## Protein content of sieved kidney glomeruli from an untreated minipig [1-271 of 1357]

Glomeruli, the capillary filtering units of the kidney, were isolated by sieving from the kidneys of an untreated minipig and digested whole for label-free mass spectrometry. This animal served as a baseline for a study in which minipigs received antibodies or plasma from patients with membranous nephropathy. In that disease, antibodies against the podocyte protein PLA2R1 form immune deposits beneath the podocytes.

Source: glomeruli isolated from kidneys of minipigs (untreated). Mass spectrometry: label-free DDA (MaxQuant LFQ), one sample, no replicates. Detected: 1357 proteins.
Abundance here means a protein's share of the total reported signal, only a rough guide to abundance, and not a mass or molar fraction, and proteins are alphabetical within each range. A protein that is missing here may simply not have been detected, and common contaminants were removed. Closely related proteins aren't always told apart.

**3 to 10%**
  ACTG1, Actin, cytoplasmic 2
  H1-3, Histone H2B
  HBA, Hemoglobin subunit alpha
  HBB, Hemoglobin subunit beta
  VIM, Vimentin

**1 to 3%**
  ACTN4, Actinin alpha 4
  FN1, Fibronectin
  GPX3, Glutathione peroxidase
  H2AC20, Histone H2A
  HSPG2, Heparan sulfate proteoglycan 2

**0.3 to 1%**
  A0A286ZSX6, Ig-like domain-containing protein
  A0A287ALC1, Ig mu chain C region
  AGRN, Agrin
  ATP5F1A, ATP synthase F(1) complex subunit alpha, mitochondrial
  ATP5F1B, ATP synthase subunit beta
  CALM3, Uncharacterized protein
  CAT, Catalase
  CLTC, Clathrin heavy chain
  DYNLL2, Dynein light chain
  H3-3A, Histone H3.3
  LGALS1, Galectin-1
  LMNA, Prelamin-A/C
  LOC100513601, Ig-like domain-containing protein
  MME, Atriopeptidase
  MSN, Moesin
  MYL6, Myosin light polypeptide 6
  NES, Nestin
  NID2, Nidogen 2
  P62802, Histone H4
  PLEC, Plectin
  PODXL, Podocalyxin
  SLC9A3R2, Na(+)/H(+) exchange regulatory cofactor NHE-RF
  SPTAN1, Spectrin alpha, non-erythrocytic 1
  SPTBN1, Spectrin beta chain
  ST3GAL6, ST3 beta-galactoside alpha-2,3-sialyltransferase 6
  TINAG, Tubulointerstitial nephritis antigen
  TPM1, Tropomyosin alpha-1 chain

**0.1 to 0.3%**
  A0A287A4Y3, Ig-like domain-containing protein
  ACADM, Medium-chain specific acyl-CoA dehydrogenase, mitochondrial
  ACE, Angiotensin-converting enzyme
  ACO2, Aconitate hydratase, mitochondrial
  ACTN1, Uncharacterized protein
  AHNAK, AHNAK nucleoprotein
  AIF1L, Uncharacterized protein
  ALB, Albumin
  ALDH4A1, Multifunctional fusion protein
  ALDH6A1, Aldehyde dehydrogenase 6 family member A1
  ANXA2, Annexin A2
  AOC1, Diamine oxidase [copper-containing]
  ARPC3, Actin-related protein 2/3 complex subunit 3
  ATP1A1, Sodium/potassium-transporting ATPase subunit alpha-1
  ATP1B1, Sodium/potassium-transporting ATPase subunit beta-1
  ATP5F1D, ATP synthase F1 subunit delta
  B2M, Beta-2-microglobulin
  BCAP31, B-cell receptor-associated protein
  C3, Complement C3
  C4A, C4a anaphylatoxin
  CALD1, Caldesmon 1
  CALR, Calreticulin
  CAPZB, F-actin-capping protein subunit beta
  CFH, Uncharacterized protein
  CLU, Clusterin
  COL15A1, Collagen type XV alpha 1 chain
  COL18A1, Collagen type XVIII alpha 1 chain
  COL4A1, Collagen IV NC1 domain-containing protein
  CTSB, Cathepsin B
  CTSD, Cathepsin D
  CYB5A, Cytochrome b5
  DECR1, 2,4-dienoyl-CoA reductase 1
  DES, Desmin
  ECHS1, Enoyl-CoA hydratase, mitochondrial
  EEF1A1, Elongation factor 1-alpha
  ENPEP, Glutamyl aminopeptidase
  EPB41L3, Erythrocyte membrane protein band 4.1 like 3
  EZR, Ezrin
  FLII, FLII actin remodeling protein
  FLNA, Filamin A
  GATM, Glycine amidinotransferase, mitochondrial
  GLUD1, Glutamate dehydrogenase 1, mitochondrial
  GNAI2, G protein subunit alpha i2
  GNB1, G protein subunit beta 1
  GNB2, G protein subunit beta 2
  GOT2, Aspartate aminotransferase, mitochondrial
  GSN, Gelsolin
  H1-4, H1.4 linker histone, cluster member
  HADH, Hydroxyacyl-coenzyme A dehydrogenase, mitochondrial
  HNRNPA1, Helix-destabilizing protein
  HNRNPA2B1, Heterogeneous nuclear ribonucleoproteins A2/B1
  HNRNPA3, Heterogeneous nuclear ribonucleoprotein A3 isoform a
  HNRNPC, RRM domain-containing protein
  HNRNPH1, Heterogeneous nuclear ribonucleoprotein H1
  HSD17B10, Hydroxysteroid 17-beta dehydrogenase 10
  HSP90B1, Endoplasmin
  HSPA12A, Heat shock 70 kDa protein 12A isoform 2
  HSPA1B/HSPA1A, Heat shock 70 kDa protein 1B
  HSPA5, 78 kDa glucose-regulated protein
  HSPA8, Uncharacterized protein
  HSPB1, Heat shock protein beta-1
  HSPD1, 60 kDa chaperonin
  HSPE1, 10 kDa heat shock protein, mitochondrial
  IDH2, Isocitrate dehydrogenase [NADP], mitochondrial
  IgG6a, gamma chain 6a
  ITGB1, Integrin beta-1
  LA-DRB-d, HLA class II histocompatibility antigen, DRB1-4 beta chain isoform X2
  LMO7, LIM domain 7
  LOC100517803, Glycine N-acyltransferase-like protein
  LOC100518644, Glycine N-acyltransferase-like protein
  MDH2, Malate dehydrogenase, mitochondrial
  MTARC2, Mitochondrial amidoxime reducing component 2
  MYH10, Myosin motor domain-containing protein
  MYH11, Myosin-11
  MYH14, Myosin heavy chain 14
  MYH9, Myosin heavy chain 9
  MYL1, Myosin light chain 1
  MYL12A, Myosin regulatory light chain 12B
  MYO1C, Myosin IC
  NID1, Nidogen 1
  NPHS2, NPHS2 stomatin family member, podocin
  NPM1, Nucleophosmin
  PAPLN, Papilin, proteoglycan like sulfated glycoprotein
  PCK2, Phosphoenolpyruvate carboxykinase (GTP)
  PDIA3, Protein disulfide-isomerase
  PDLIM2, PDZ and LIM domain 2
  PRDX3, Peroxiredoxin 3
  PSAP, Prosaposin
  RAB1A, Ras-related protein Rab-1A
  RAB6A, Uncharacterized protein
  RAP1B, Ras-related protein Rap-1b isoform 1
  RBM25, Uncharacterized protein
  RRAS2, Uncharacterized protein
  RTN3, Reticulon
  RTN4, Reticulon
  SBSPON, Somatomedin B and thrombospondin type 1 domain containing
  SDHA, Succinate dehydrogenase [ubiquinone] flavoprotein subunit, mitochondrial
  SERPINH1, Collagen-binding protein
  SFPQ, Splicing factor proline and glutamine rich
  SLC25A3, Solute carrier family 25 member 3
  SLC25A6, ADP/ATP translocase 3
  SLC4A4, Electrogenic sodium bicarbonate cotransporter 1
  SLC9A3R1, Na(+)/H(+) exchange regulatory cofactor NHE-RF
  SYNPO, Synaptopodin
  TINAGL1, Tubulointerstitial nephritis antigen like 1
  TJP1, Tight junction protein 1
  TLN1, Talin 1
  TPM2, Tropomyosin 2
  TPM4, Tropomyosin alpha-4 chain
  TUBA1B, Tubulin alpha-1B chain
  TUBB4B, Tubulin beta chain
  UBA52/UBC, Ubiquitin-ribosomal protein eL40 fusion protein
  VCL, Vinculin
  VDAC2, Non-selective voltage-gated ion channel VDAC2
  YWHAQ, 14-3-3 protein theta

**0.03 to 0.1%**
  A0A075B7J0, Ig-like domain-containing protein
  ABAT, 4-aminobutyrate aminotransferase, mitochondrial
  ACOT13, Acyl-CoA thioesterase 13
  ACTR2, Actin related protein 2
  ACTR3, Actin-like protein 3
  ADD1, Adducin 1
  ADD3, Adducin 3
  ALDH2, Aldehyde dehydrogenase, mitochondrial
  ANPEP, Aminopeptidase N
  AP2A2, Adaptor related protein complex 2 subunit alpha 2
  AP2B1, AP complex subunit beta
  APOE, Apolipoprotein E
  ARPC2, Arp2/3 complex 34 kDa subunit
  ATP5F1C, ATP synthase subunit gamma
  ATP5ME, ATP synthase F(0) complex subunit e, mitochondrial
  ATP5MG, ATP synthase subunit
  ATP5PB, ATP synthase F(0) complex subunit B1, mitochondrial
  ATP5PD, ATP synthase subunit d, mitochondrial
  ATP5PO, ATP synthase peripheral stalk subunit OSCP, mitochondrial
  BSG, Basigin
  CAPZA2, F-actin-capping protein subunit alpha-2
  CAVIN1, Caveolae associated protein 1
  CD5L, CD5 molecule like
  CDC42, Cell division control protein 42 homolog
  CDH16, Cadherin 16
  CFL1, Cofilin-1
  CFP, Complement factor properdin
  CLIC4, Chloride intracellular channel protein
  CLIC5, Chloride intracellular channel protein
  CLTA, Clathrin light chain
  COL4A2, Collagen type IV alpha 2 chain
  COX6B, Cytochrome c oxidase subunit
  COX6C, Cytochrome c oxidase subunit 6C
  CRK, 14_3_3 domain-containing protein
  CS, Citrate synthase, mitochondrial
  CTNNA1, Catenin alpha 1
  CTSC, Cathepsin C
  CYB5R3, NADH-cytochrome b5 reductase 3
  DAO, D-amino-acid oxidase
  DBN1, Drebrin 1
  DHX9, DEAH box protein 9
  DLD, Dihydrolipoyl dehydrogenase, mitochondrial
  DPEP1, Dipeptidase 1
  EHD3, EH domain containing 3
  ETFB, Electron transfer flavoprotein subunit beta
  FABP4, Fatty acid-binding protein, adipocyte
  FHL2, Four and a half LIM domains 2
  FTCD, Formimidoyltransferase-cyclodeaminase
  GAPDH, Glyceraldehyde-3-phosphate dehydrogenase
  GATD3A, Glutamine amidotransferase class 1 domain containing 3
  H1-0, Histone H1.0
  HADHA, Trifunctional enzyme subunit alpha, mitochondrial
  HMGB1, High mobility group protein B1
  HNRNPD, Heterogeneous nuclear ribonucleoprotein D
  HNRNPK, Heterogeneous nuclear ribonucleoprotein K
  HNRNPL, Uncharacterized protein
  HNRNPU, Heterogeneous nuclear ribonucleoprotein U
  HSP90AA1, Heat shock protein HSP 90-alpha
  HSPA9, 75 kDa glucose-regulated protein
  IgG4a, gamma 4a chain constant region
  ILF3, Interleukin enhancer binding factor 3
  ILK, 59 kDa serine/threonine-protein kinase
  ITGA3, Integrin subunit alpha 3
  ITGAV, Integrin subunit alpha V
  KRT8, Keratin 8
  LAMP1, Lysosomal associated membrane protein 1
  LGMN, Asparaginyl endopeptidase
  LMNB1, Lamin B1
  LOC100522130, Fumarylacetoacetate hydrolase domain-containing protein 2
  LRP2, Low-density lipoprotein receptor-related protein 2
  MAOA, Amine oxidase [flavin-containing] A
  MARCKS, Myristoylated alanine rich protein kinase C substrate
  MATR3, Uncharacterized protein
  MT-CO2, Cytochrome c oxidase subunit 2
  NDRG1, N-myc downstream-regulated gene 1 protein
  NPC2, NPC intracellular cholesterol transporter 2
  P4HB, Protein disulfide-isomerase
  PARK7, Maillard deglycase
  PC, Pyruvate carboxylase
  PDHB, Pyruvate dehydrogenase E1 component subunit beta
  PECR, Peroxisomal trans-2-enoyl-CoA reductase
  PICALM, Phosphatidylinositol binding clathrin assembly protein
  PPIA, Peptidyl-prolyl cis-trans isomerase A
  PPIB, Peptidyl-prolyl cis-trans isomerase
  PRELP, Prolargin
  PRXL2A, Peroxiredoxin-like 2 activated in M-CSF stimulated monocytes
  Q29550, Liver carboxylesterase
  RAB10, RAB10, member RAS oncogene family
  RAB11A, Ras-related protein Rab-11A
  RAC1, Rac family small GTPase 1
  RAP1A, RAP1A, member of RAS oncogene family
  RHOA, Ras homolog family member A
  RPLP2, 60S acidic ribosomal protein P2
  SDHB, Succinate dehydrogenase [ubiquinone] iron-sulfur subunit, mitochondrial
  SDHC, Succinate dehydrogenase cytochrome b560 subunit, mitochondrial
  SFXN3, Sidoreflexin
  SLA-DRA1, MHC class II antigen
  SLC3A2, Solute carrier family 3 member 2
  SND1, Staphylococcal nuclease domain-containing protein
  SNTB1, Syntrophin beta 1
  SOD1, Superoxide dismutase [Cu-Zn]
  SOD2, Superoxide dismutase [Mn], mitochondrial
  SORBS2, Sorbin and SH3 domain-containing protein 2
  SRSF3, Serine and arginine rich splicing factor 3
  STOM, Stomatin
  SUCLG1, Succinate--CoA ligase [ADP/GDP-forming] subunit alpha, mitochondrial
  THSD7A, Thrombospondin type 1 domain containing 7A
  TMOD3, Tropomodulin 3
  TMSB4, Thymosin beta-4
  TNS1, Uncharacterized protein
  TNS2, Tensin 2
  TPI1, Triosephosphate isomerase
  TPM3, Tropomyosin alpha-3 chain
  TPP1, Tripeptidyl aminopeptidase
  TRIM28, Tripartite motif containing 28
  TST, Sulfurtransferase
  TUFM, Elongation factor Tu
  VDAC1, Non-selective voltage-gated ion channel VDAC1
  YWHAB, Tyrosine 3-monooxygenase/tryptophan 5-monooxygenase activation protein beta

Basement membrane and matrix proteins rank high, including perlecan (HSPG2), agrin, nidogens 1 and 2, fibronectin and tubulointerstitial nephritis antigen (mainly a tubular basement membrane protein). Podocyte proteins such as podocalyxin, alpha-actinin-4, nestin and NHERF2 (SLC9A3R2) also rank high. Hemoglobin and immunoglobulin chains are abundant because glomeruli are capillary tufts that retain blood and plasma, and hemoglobin alpha and beta outrank every podocyte marker, so the sieved preparation is not pure glomerular tissue. Values are shares of total signal from one animal, without replicates.